TIMP1, Metalloproteinase inhibitor 1, Macaca mulatta

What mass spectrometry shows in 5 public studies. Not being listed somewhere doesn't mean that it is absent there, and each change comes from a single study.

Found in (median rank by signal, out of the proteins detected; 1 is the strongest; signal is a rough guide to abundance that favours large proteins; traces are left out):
* pituitary gland [#110 of 7200 (1 study)]
* cerebrospinal fluid [#100 of 750 (1 study)]
* seminal plasma [#260 of 1600 (1 study)]
* aqueous humor [#100 of 170 (1 study)]
* aortic arch [#1100 of 4800 (1 study)]
* femoral artery [#1400 of 3500 (1 study)]
* adrenal gland [#2100 of 7100 (1 study)]
* carotid artery [#1700 of 4500 (1 study)]
* fallopian tube [#2300 of 6400 (1 study)]
* femoral vein [#1900 of 3300 (1 study)]
* uterus [#2600 of 4800 (1 study)]
* thyroid gland [#2700 of 5000 (1 study)]
* ovary [#2600 of 4400 (1 study)]
* stomach [#3500 of 6600 (1 study)]
* thymus [#3800 of 6800 (1 study)]
* cecum [#3900 of 6500 (1 study)]
* skin of back [#3600 of 5300 (1 study)]
* lung [#4200 of 6200 (1 study)]
* spleen [#4400 of 6400 (1 study)]

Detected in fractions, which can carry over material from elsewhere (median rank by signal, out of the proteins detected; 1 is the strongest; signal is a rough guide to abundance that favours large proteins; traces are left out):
* amniotic fluid, depleted of abundant proteins [#58 of 1300 (1 study)]

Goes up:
* elderly (23-27 years) vs juvenile (3 years) [aortic arch of female rhesus macaques]: 3.4-fold (n=4)
* rejection ongoing vs surviving non-rejected graft [aqueous humor of rhesus macaques with porcine corneal xenografts]: 4.3-fold (n=5)
* graft rejection vs surviving non-rejected graft [aqueous humor of rhesus macaques with porcine corneal xenografts]: 2.4-fold (n=5)

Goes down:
* gestation day 110 vs day 85 [albumin-depleted amniotic fluid from pregnant rhesus macaques]: 1.5-fold (n=7)